Title: LOC100813658 (Ig-like domain-containing protein), Glycine max

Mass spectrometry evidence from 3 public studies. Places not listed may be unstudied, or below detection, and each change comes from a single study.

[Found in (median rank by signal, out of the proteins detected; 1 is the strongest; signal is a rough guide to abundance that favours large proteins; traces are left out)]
- radicle | #86 of 3100 (1 study)
- root | #580 of 5500 (1 study)
- seed | #500 of 3500 (1 study)